Title: Mus musculus Histone-lysine N-methyltransferase 2B (Kmt2b) [O08550]

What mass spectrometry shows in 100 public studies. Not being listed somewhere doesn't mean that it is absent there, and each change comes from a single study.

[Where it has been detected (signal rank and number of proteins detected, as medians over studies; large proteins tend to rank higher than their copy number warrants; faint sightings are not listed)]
* induced regulatory T cells; #800 of 3800 (1 study)
* CGR8 cells; #1100 of 6000 (1 study)
* preMegE bone marrow progenitors; #1300 of 4200 (1 study)
* preCFU-E bone marrow progenitors; #1400 of 4400 (1 study)
* bone marrow neutrophils; #1500 of 3400 (1 study)
* naive CD4+ T cells; #1700 of 4200 (2 studies, 1600 to 1800)
* B cells; #2200 of 6800 (2 studies, 1100 to 3400)
* spinal cord neural stem cells; #2100 of 5400 (1 study)
* MIN6 cells; #2700 of 8300 (1 study)
* Th2 cells; #2500 of 7200 (2 studies, 2200 to 2900)
* pluripotent stem cells; #2500 of 7000 (1 study)
* spermatocytes; #2700 of 7000 (1 study)
* lymph node T cells; #2700 of 7000 (1 study)
* Th17 cells; #2600 of 6000 (1 study)
* spermatogonia; #2600 of 5900 (2 studies, 2200 to 3000)
* cortical GFP-negative cells; #2400 of 4700 (1 study)
* bone marrow-derived macrophages; #3200 of 7800 (1 study)
* lung adenocarcinoma cells; #2700 of 5500 (1 study)
* bone marrow inflammatory monocytes; #3000 of 6700 (1 study)
* activated CD4+ T cells; #2500 of 4600 (2 studies, 2300 to 2700)
* embryo head; #3200 of 7400 (1 study)
* blood progenitor cells; #3400 of 8300 (1 study)
* E0771 cells; #3100 of 6000 (1 study)
* CD4+ T cells; #3500 of 7200 (4 studies, 2800 to 4800)
* NIH-3T3 cells; #3200 of 6200 (2 studies, 1900 to 4500)
* embryonic stem cells; #3100 of 5600 (14 studies, middle half 2500 to 3200)
* T cells; #3200 of 6100 (3 studies, 2700 to 4800)
* spleen B cells; #3200 of 5900 (2 studies, 2800 to 3600)
* activated B cells; #3700 of 7800 (2 studies, 3200 to 4200)
* IMG microglial cells; #3700 of 7700 (2 studies, 2800 to 4600)
* colon epithelium (Mus musculus with Citrobacter rodentium); #3400 of 6300 (1 study)
* cortical neurons (Mus musculus with West Nile virus); #3000 of 4800 (1 study)
* head; #3400 of 5800 (1 study)
* N9 microglia; #3600 of 6300 (1 study)
* retina; #3400 of 5100 (2 studies, 2900 to 3800)
* thymus; #4200 of 8000 (1 study)
* gastruloids; #3400 of 5000 (1 study)
* embryo; #3600 of 5700 (1 study)
* spleen; #4200 of 7300 (2 studies, 3000 to 5300)
* cytotoxic T cells; #3900 of 6300 (2 studies, 3500 to 4200)
* lung fibroblasts; #4100 of 7100 (1 study)
* NSC-34 cells; #3900 of 6300 (1 study)
* MutuDC cells; #4000 of 6400 (1 study)
* ML-1 cells; #4200 of 7000 (1 study)
* CD8+ T cells; #4200 of 6800 (6 studies, 3000 to 4700)
* glomeruli; #5300 of 9700 (1 study)
* colon epithelial cells; #4700 of 7700 (1 study)
* blood myeloid cells; #4200 of 6000 (1 study)
* mast cells; #4500 of 6600 (1 study)
* testis; #5500 of 9600 (2 studies, 4600 to 6400)
* anterior presomitic mesoderm; #5000 of 7500 (1 study)
* posterior presomitic mesoderm; #5000 of 7400 (1 study)
* microglia; #4900 of 7200 (4 studies, 4100 to 5800)
* hepatoma cells; #5400 of 8600 (1 study)
* spinal cord macrophages; #5300 of 8400 (1 study)
* somites; #5200 of 7500 (1 study)
* ovary; #5300 of 7900 (1 study)
* lung; #6000 of 9700 (1 study)

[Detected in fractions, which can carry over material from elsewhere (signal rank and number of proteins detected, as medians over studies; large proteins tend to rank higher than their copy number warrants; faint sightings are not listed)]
* embryonic stem cells, nuclear extract; #430 of 3800 (1 study)
* pluripotent stem cells, chromatin; #540 of 5600 (1 study)
* embryonic stem cells, chromatin; #680 of 4200 (3 studies, 470 to 810)
* embryonic stem cells, nucleus; #1200 of 4200 (1 study)

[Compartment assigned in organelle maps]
* nuclear chromatin; E14TG2a cells
* chromatin; E14TG2a cells

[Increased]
* bleomycin (21 days) vs PBS, in wild type, in lung of adult C57BL/6J mice: 1.6-fold (n=3)

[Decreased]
* anti-IgM (40 h) vs naive, in B cells purified from lymph nodes of adult C57BL/6 mice: 1.8-fold (n=3)
* anti-IgM + anti-CD40 (40 h) vs naive, in B cells purified from lymph nodes of adult C57BL/6 mice: 1.9-fold (n=3)
* Compound 27 Elovl1 inhibitor (7 days) vs vehicle, in membrane fraction of bone marrow cells from INR leukemic mice co-cultured with bone marrow endothelial cells: quantified only in 7 d vehicle (n=3)
* serum/LIF steady state vs 2iL ground state, in mouse E14Tg2a embryonic stem cells: 2.7-fold (n=3)
* 2iL to serum/LIF for 7 days vs 2iL, in mouse E14Tg2a embryonic stem cells: 2.5-fold (n=3)
* CHIR99021 only (PD0325901 withdrawn) for 3 days vs 2iL, in mouse E14Tg2a embryonic stem cells: quantified only in 2iL control (n=3)
* 96 h vs 0 h, in mouse embryonic stem cell-derived gastruloids: 1.9-fold (n=3)
* 120 h vs 0 h, in mouse embryonic stem cell-derived gastruloids: 1.8-fold (n=3)
* Adh5 knockout vs wild type, both bleomycin-treated, in lung of adult C57BL/6J mice: 1.4-fold (n=3)
* IgE, IL-4 and IL-33 vs untreated, in cultured primary mouse mast cells: 1.6-fold (n=4)

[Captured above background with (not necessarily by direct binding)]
* anti-Menin pull-down vs control IgG pull-down, in cerebral cortex of E18.5 mouse embryos: quantified only in Menin IP (n=2)
* CBX7 reader-BASU pull-down vs nuclear BASU alone, in streptavidin pull-downs of nuclear lysates from mouse embryonic stem cells expressing BASU-tagged constructs: 2.3-fold (n=4)
* CBX7-TAF3 dual reader-BASU pull-down vs nuclear BASU alone, in streptavidin pull-downs of nuclear lysates from mouse embryonic stem cells expressing BASU-tagged constructs: 3.9-fold (n=4)
* TAF3 reader-BASU pull-down vs nuclear BASU alone, in streptavidin pull-downs of nuclear lysates from mouse embryonic stem cells expressing BASU-tagged constructs: 4.5-fold (n=4)
* flow-sorted mitotic chromosomes vs mitotic lysate pellet, in mitotic lysate pellet of metaphase-arrested mouse E14Tg2a embryonic stem cells: 4.5-fold (n=3)
* TET1 pull-down from wild-type cells vs Tet1 knockout cells, in anti-TET1 ChIP-MS pull-downs from mouse embryonic stem cells grown in serum plus LIF: quantified only in wild type (n=3)

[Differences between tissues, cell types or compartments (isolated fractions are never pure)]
* GFP-positive interneurons vs GFP-negative cells, both sham, in Mus musculus: 2.7-fold higher (n=6)

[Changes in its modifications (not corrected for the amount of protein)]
* S1098 phosphorylation (O08550): 32 °C vs 37 °C, both in 350 mOsm/l medium, in quiescent primary lung fibroblasts from mice, grown to confluence in culture: 1.4-fold higher (n=2)
* S2346 phosphorylation (O08550): quizartinib (24 h) vs untreated, in mouse Ba/F3 cells expressing FLT3-ITD with the insertion in the juxtamembrane domain: 1.8-fold lower (n=4)
* S520 phosphorylation (UID100107): 1 Gy X-rays vs unirradiated, 5 min after irradiation, in mouse IB10 embryonic stem cells: 1.5-fold lower (n=6)
* S579 phosphorylation (O08550): EPO vs untreated, wild-type JAK2, in mouse Ba/F3 pro-B cells expressing JAK2: 2.8-fold lower (n=4)
* S579 phosphorylation (O08550): ruxolitinib and EPO vs EPO alone, wild-type JAK2, in mouse Ba/F3 pro-B cells expressing JAK2: 4.1-fold higher (n=4)
* S579 phosphorylation (O08550): Ybx1 shRNA knockdown vs non-targeting shRNA, in mouse Ba/F3 pro-B cells expressing JAK2 V617F: 2.4-fold higher (n=4)
* S591 phosphorylation (O08550): EPO vs untreated, wild-type JAK2, in mouse Ba/F3 pro-B cells expressing JAK2: 2.8-fold lower (n=4)
* S591 phosphorylation (O08550): ruxolitinib and EPO vs EPO alone, wild-type JAK2, in mouse Ba/F3 pro-B cells expressing JAK2: 3.9-fold higher (n=4)
* S639 phosphorylation (O08550): 72 h of epiblast-like cell induction vs untreated, in mouse embryonic stem cells (E14TG2a) differentiated towards epiblast-like cells: 4.9-fold lower (n=4)
* S784 phosphorylation (O08550): etoposide (0.5 µM, 4 h) vs untreated, in mouse embryonic stem cells grown in SILAC medium: 1.9-fold higher (n=2)
* S826 phosphorylation (O08550): 4OHT induction of cRAF-ErT2 (2 h) vs non-induced, both with DMSO, in Erk1-knockout, Erk2-null mouse embryonic stem cells expressing analogue-sensitive Erk2 Q103A and inducible cRAF-ErT2: 1.4-fold higher (n=3)
* S866 phosphorylation (O08550): JAK2 V617F vs wild-type JAK2, both untreated, in mouse Ba/F3 pro-B cells expressing JAK2: quantified only in WT untreated (n=4)
* S866 phosphorylation (O08550): 450 mOsm/l medium vs 350 mOsm/l control, both at 37 °C, in quiescent primary lung fibroblasts from mice, grown to confluence in culture: 1.4-fold lower (n=2)
* S934 phosphorylation (UID100082): 1 Gy X-rays vs unirradiated, 5 min after irradiation, in mouse IB10 embryonic stem cells: 2.2-fold higher (n=6)
* S934 phosphorylation (UID100082): 0.1 Gy X-rays vs unirradiated, 0.5 h after irradiation, in mouse IB10 embryonic stem cells: 2-fold higher (n=6)
* S934 phosphorylation (UID100082): 1 Gy X-rays vs unirradiated, 0.5 h after irradiation, in mouse IB10 embryonic stem cells: 1.7-fold higher (n=6)
* S934 phosphorylation (UID100082): 0.1 Gy X-rays vs unirradiated, 24 h after irradiation, in mouse IB10 embryonic stem cells: 2.3-fold higher (n=6)
* S941 phosphorylation (UID100083): 0.1 Gy X-rays vs unirradiated, 0.5 h after irradiation, in mouse IB10 embryonic stem cells: 2-fold higher (n=6)
* S941 phosphorylation (UID100083): 1 Gy X-rays vs unirradiated, 0.5 h after irradiation, in mouse IB10 embryonic stem cells: 1.7-fold higher (n=6)
* T2079 phosphorylation (O08550): 450 mOsm/l medium vs 350 mOsm/l control, both at 37 °C, in quiescent primary lung fibroblasts from mice, grown to confluence in culture: 1.7-fold lower (n=2)
* T597 phosphorylation (O08550): EPO vs untreated, wild-type JAK2, in mouse Ba/F3 pro-B cells expressing JAK2: 2.7-fold lower (n=4)
* T597 phosphorylation (O08550): ruxolitinib and EPO vs EPO alone, wild-type JAK2, in mouse Ba/F3 pro-B cells expressing JAK2: 3.9-fold higher (n=4)
* T646 phosphorylation (O08550): Ybx1 shRNA knockdown vs non-targeting shRNA, in mouse Ba/F3 pro-B cells expressing JAK2 V617F: 1.6-fold higher (n=4)